## Dolichyl-diphosphooligosaccharide--protein glycosyltransferase subunit STT3B (Stt3b), Mus musculus (entries 1 to 189 of 379)

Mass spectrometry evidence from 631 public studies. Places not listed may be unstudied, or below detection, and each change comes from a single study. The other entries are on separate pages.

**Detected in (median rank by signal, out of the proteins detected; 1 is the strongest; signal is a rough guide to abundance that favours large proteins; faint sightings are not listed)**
* leukemia stem cells [rank 370 of 6100 (2 studies, 180 to 560)]
* pancreas [rank 380 of 4800 (4 studies, 310 to 980)]
* primary neurons [rank 730 of 9200 (1 study)]
* blood basophils [rank 480 of 3700 (1 study)]
* spinal cord stem cell cultures [rank 570 of 4900 (1 study)]
* lacrimal gland [rank 340 of 1500 (1 study)]
* intestinal epithelial cells [rank 780 of 7300 (1 study)]
* small intestine epithelium [rank 600 of 4200 (2 studies, 450 to 740)]
* MIN6 cells [rank 690 of 5600 (2 studies, 630 to 750)]
* Paneth cells (Mus musculus with Salmonella enterica) [rank 630 of 4600 (1 study)]
* Paneth cells [rank 650 of 4600 (1 study)]
* oocytes [rank 580 of 3600 (5 studies, 430 to 1100)]
* alveolar type 2 cells [rank 630 of 3700 (1 study)]
* intestinal crypt (Paneth cell-enriched) [rank 320 of 1000 (1 study)]
* gonadal white adipocytes [rank 920 of 7600 (1 study)]
* colon epithelium (Mus musculus with Citrobacter rodentium) [rank 850 of 6300 (1 study)]
* sperm [rank 700 of 4200 (3 studies, 410 to 1400)]
* bone marrow inflammatory monocytes [rank 890 of 6700 (1 study)]
* lineage-negative bone marrow cells [rank 720 of 4000 (1 study)]
* colon (Mus musculus with Citrobacter rodentium) [rank 800 of 4700 (1 study)]
* ileum [rank 720 of 3800 (2 studies, 410 to 1000)]
* gastric epithelial cells [rank 810 of 4400 (1 study)]
* intestinal villus [rank 400 of 1000 (1 study)]
* adipose tissue [rank 1000 of 6500 (1 study)]
* forebrain excitatory neurons [rank 880 of 4700 (1 study)]
* hematopoietic progenitor cells [rank 1100 of 6600 (1 study)]
* mini-oocytes [rank 1000 of 6000 (1 study)]
* spinal cord neural stem cells [rank 1000 of 5400 (1 study)]
* ovary [rank 1100 of 6900 (2 studies, 640 to 1600)]
* podocytes [rank 1000 of 5500 (2 studies, 860 to 1200)]
* MII oocytes [rank 1000 of 5200 (3 studies, 830 to 1600)]
* submandibular gland [rank 870 of 3900 (1 study)]
* sublingual gland [rank 890 of 3900 (1 study)]
* CGR8 cells [rank 1100 of 6000 (1 study)]
* testis [rank 1100 of 5500 (8 studies, middle half 800 to 1500)]
* thoracic aorta [rank 1300 of 7900 (1 study)]
* calvaria [rank 980 of 4600 (1 study)]
* spinal cord macrophages [rank 1300 of 8400 (1 study)]
* spermatocytes [rank 1200 of 7000 (1 study)]
* small intestine [rank 1100 of 6000 (2 studies, 740 to 1600)]
* glomeruli [rank 1500 of 9700 (1 study)]
* round spermatids [rank 1200 of 6100 (2 studies, 1100 to 1200)]
* lymph node fibroblastic reticular cells [rank 800 of 2800 (1 study)]
* cardiac outflow tract [rank 1200 of 6200 (1 study)]
* dorsal root ganglion [rank 1400 of 7900 (3 studies, 610 to 1700)]
* IMG microglial cells [rank 1400 of 7700 (2 studies, 1300 to 1400)]
* cortical astrocytes [rank 1300 of 6500 (1 study)]
* Hoxb8-derived neutrophils [rank 990 of 3900 (1 study)]
* cytotoxic T cells [rank 1300 of 6600 (5 studies, 1200 to 2800)]
* AML cells [rank 1200 of 5600 (1 study)]
* activated B cells [rank 1400 of 7800 (2 studies, 1200 to 1600)]
* full-grown oocytes [rank 990 of 3800 (2 studies, 980 to 1000)]
* spleen B cells [rank 1200 of 5900 (2 studies, 1100 to 1400)]
* prostate [rank 900 of 3100 (2 studies, 860 to 940)]
* thymus [rank 1400 of 7800 (3 studies, 1300 to 1900)]
* colon epithelial cells [rank 1100 of 4700 (5 studies, 520 to 3200)]
* pancreatic epithelial cells [rank 1200 of 5400 (1 study)]
* hepatocytes [rank 1300 of 6600 (3 studies, 870 to 2300)]
* hepatoma cells [rank 1500 of 8600 (1 study)]
* pancreatic cancer cells [rank 1400 of 7100 (1 study)]
* pancreatic islets [rank 1200 of 5700 (6 studies, 720 to 1800)]
* kidney tubules [rank 1300 of 6100 (2 studies, 1200 to 1400)]
* stomach [rank 1500 of 7700 (3 studies, 1400 to 2000)]
* bone marrow-derived dendritic cells (Mus musculus with Murine coronavirus) [rank 850 of 2600 (1 study)]
* LLC cells [rank 1200 of 5500 (1 study)]
* activated CD4+ T cells [rank 1100 of 4600 (2 studies, 1100 to 1200)]
* forebrain [rank 1500 of 7600 (1 study)]
* GT1-7 cells [rank 1000 of 3700 (1 study)]
* microglia [rank 1300 of 6000 (9 studies, middle half 870 to 2200)]
* jejunum [rank 1300 of 5400 (3 studies, 930 to 1700)]
* peritoneal mast cells [rank 1200 of 4700 (1 study)]
* marginal zone B cells [rank 1200 of 4900 (1 study)]
* splenic marginal zone B cells [rank 1200 of 4900 (1 study)]
* bone marrow neutrophils [rank 1100 of 4000 (3 studies, 1000 to 1700)]
* cortical cultures (Mus musculus with Human alphaherpesvirus 1) [rank 1100 of 4100 (1 study)]
* proximal colon [rank 1400 of 5900 (1 study)]
* gonadal adipose tissue [rank 1400 of 6400 (1 study)]
* distal colon [rank 1400 of 6000 (1 study)]
* nucleus pulposus [rank 1200 of 4300 (1 study)]
* B16 cells [rank 1300 of 5600 (1 study)]
* liver-recruited macrophages [rank 1200 of 4600 (1 study)]
* subcutaneous white adipose tissue [rank 1400 of 6100 (3 studies, 890 to 1500)]
* Y1 cells [rank 1100 of 3400 (1 study)]
* Th2 cells [rank 1500 of 7200 (2 studies, 1500 to 1600)]
* forearm bone [rank 1500 of 6400 (1 study)]
* bone marrow [rank 1400 of 6200 (3 studies, 980 to 1600)]
* late 1-cell embryo [rank 1300 of 5200 (2 studies, 1100 to 1600)]
* corpus callosum [rank 1300 of 5100 (2 studies, 540 to 2100)]
* intestinal smooth muscle [rank 570 of 960 (1 study)]
* colon [rank 1100 of 3700 (10 studies, middle half 1000 to 1200)]
* 4-cell embryo [rank 1100 of 3600 (2 studies, 970 to 1300)]
* Ba/F3 cells [rank 1400 of 5300 (2 studies, 970 to 1700)]
* intestinal organoids [rank 1300 of 4600 (3 studies, 1100 to 1400)]
* embryo [rank 1400 of 5400 (2 studies, 940 to 1800)]
* peritoneal macrophages [rank 1500 of 6800 (1 study)]
* tenocytes [rank 1500 of 6200 (1 study)]
* pelvis [rank 1500 of 6100 (1 study)]
* late 2-cell embryo [rank 1400 of 5200 (2 studies, 1200 to 1600)]
* head [rank 1500 of 5800 (1 study)]
* kidney [rank 1400 of 5100 (25 studies, middle half 1200 to 1900)]
* epididymal white adipose tissue [rank 1400 of 5500 (4 studies, 600 to 2000)]
* N9 microglia [rank 1500 of 6300 (1 study)]
* immortalized bone marrow-derived macrophages [rank 1500 of 5700 (2 studies, 1200 to 1700)]
* mast cells [rank 1600 of 6600 (1 study)]
* quadriceps muscle [rank 1200 of 4000 (3 studies, 850 to 2300)]
* brown adipose tissue [rank 1300 of 4600 (9 studies, middle half 1300 to 1700)]
* mixed forebrain culture [rank 1100 of 3300 (1 study)]
* bone marrow-derived dendritic cells [rank 1100 of 2900 (2 studies, 930 to 1200)]
* muscle stem cells [rank 1500 of 5900 (2 studies, 1400 to 1600)]
* tail tendon [rank 970 of 2300 (1 study)]
* cortical cultures [rank 1300 of 4200 (1 study)]
* bone marrow-derived macrophages [rank 1600 of 6100 (9 studies, middle half 1300 to 2000)]
* skin [rank 1500 of 5500 (2 studies)]
* superior mesenteric artery [rank 990 of 2400 (1 study)]
* pericytes [rank 1400 of 5000 (1 study)]
* reprogrammed hepatocytes [rank 1300 of 3800 (1 study)]
* subcutaneous adipose tissue [rank 1600 of 6200 (2 studies, 1300 to 1900)]
* large intestine [rank 1700 of 7300 (1 study)]
* germinal vesicle oocytes [rank 1300 of 3800 (2 studies, 980 to 1500)]
* calvarial osteoblasts [rank 1400 of 4800 (1 study)]
* cultured microglia [rank 1700 of 7000 (1 study)]
* retina [rank 1400 of 4400 (13 studies, middle half 1000 to 1700)]
* pulmonary artery smooth muscle cells [rank 970 of 2200 (1 study)]
* T cells [rank 1600 of 6100 (3 studies, 1100 to 1900)]
* neural retina [rank 1600 of 6200 (2 studies, 970 to 2300)]
* embryonic fibroblasts [rank 1600 of 5700 (22 studies, middle half 1100 to 2400)]
* spleen [rank 1700 of 6600 (11 studies, middle half 1300 to 1700)]
* liver [rank 1500 of 4900 (82 studies, middle half 1200 to 1800)]
* intestine [rank 1600 of 6000 (4 studies, 980 to 2300)]
* mesangial cells [rank 1200 of 3500 (1 study)]
* alveolar macrophages [rank 1300 of 4000 (1 study)]
* MH22a cells [rank 1700 of 6300 (1 study)]
* anterior presomitic mesoderm [rank 1800 of 7500 (1 study)]
* NSC-34 cells [rank 1700 of 6300 (1 study)]
* B16-F10 cells [rank 1800 of 7400 (1 study)]
* oocytes and preimplantation embryos [rank 1100 of 2600 (1 study)]
* posterior presomitic mesoderm [rank 1800 of 7400 (1 study)]
* 2-cell embryo [rank 1000 of 2200 (1 study)]
* glomerulus [rank 1500 of 5100 (4 studies, 900 to 3800)]
* visceral adipose tissue [rank 1700 of 6300 (2 studies, 1300 to 2100)]
* somites [rank 1900 of 7500 (1 study)]
* lens [rank 1200 of 3100 (2 studies, 810 to 1600)]
* back skin dermis [rank 940 of 1900 (1 study)]
* cardiac endothelial cells [rank 1000 of 2100 (1 study)]
* Neuro-2a cells [rank 1900 of 6900 (3 studies, 1800 to 2100)]
* RAW264.7 cells [rank 1600 of 5300 (3 studies, 640 to 1600)]
* lung [rank 1700 of 5700 (18 studies, middle half 1300 to 1900)]
* cortico-hippocampal neurons [rank 1400 of 3800 (1 study)]
* fibroblasts [rank 1800 of 6400 (2 studies, 1300 to 2300)]
* cortical GFP-negative cells [rank 1400 of 3900 (2 studies, 1200 to 1600)]
* glomerular endothelial cells [rank 1400 of 4000 (1 study)]
* osteoclasts [rank 1300 of 3400 (1 study)]
* femur [rank 1800 of 6200 (1 study)]
* J774A.1 cells [rank 1800 of 5900 (1 study)]
* T-cell blasts [rank 1500 of 4100 (1 study)]
* naive CD8+ T cells [rank 1600 of 4700 (2 studies, 1300 to 1900)]
* paw skin [rank 1900 of 6900 (2 studies, 1600 to 2200)]
* spermatogonia [rank 1800 of 5900 (2 studies, 1700 to 1900)]
* CD4+ T cells [rank 2000 of 7100 (7 studies, 930 to 3400)]
* CD8+ T cells [rank 1900 of 6500 (14 studies, middle half 1600 to 2300)]
* Hoxb8 progenitor cells [rank 1600 of 4800 (1 study)]
* primary hepatocytes [rank 1700 of 4900 (2 studies, 1200 to 2200)]
* cancer-associated fibroblasts [rank 1800 of 5500 (1 study)]
* Hepa 1-6 cells [rank 1900 of 6100 (2 studies, 1600 to 2200)]
* lung neutrophils [rank 1500 of 4000 (2 studies, 1200 to 1800)]
* blood myeloid cells [rank 1900 of 6000 (1 study)]
* kidney glomerulus [rank 2200 of 8800 (1 study)]
* neural stem cells [rank 1500 of 4000 (3 studies, 1400 to 2000)]
* metaphase II oocytes [rank 980 of 1600 (1 study)]
* lymph node T cells [rank 2000 of 7000 (1 study)]
* neocortex [rank 1800 of 5100 (1 study)]
* BMA3.1A7 cells [rank 1800 of 5500 (1 study)]
* skin fibroblasts [rank 1800 of 5400 (1 study)]
* cecum [rank 1600 of 4200 (1 study)]
* peritoneal exudate cells [rank 1700 of 4700 (1 study)]
* bone marrow monocytes [rank 1600 of 4100 (1 study)]
* 8-cell embryo [rank 1600 of 3900 (2 studies, 1500 to 1600)]
* liver endothelial cells [rank 1600 of 4100 (1 study)]
* cultured hippocampal neurons [rank 1700 of 4400 (1 study)]
* preosteoclasts [rank 1900 of 5600 (1 study)]
* macrophages [rank 1900 of 5500 (2 studies, 460 to 3300)]
* B cells [rank 2100 of 6800 (2 studies, 1500 to 2700)]
* spinal cord [rank 1900 of 5300 (2 studies, 1600 to 2200)]
* gastruloids [rank 1800 of 5000 (1 study)]
* Purkinje cells [rank 1300 of 2600 (1 study)]
* NCU10K cells [rank 1500 of 3600 (1 study)]
* blood progenitor cells [rank 2300 of 8300 (1 study)]
* TtT/GF cells [rank 1100 of 2000 (1 study)]
* embryonic cerebral cortex [rank 2000 of 6200 (2 studies, 1800 to 2200)]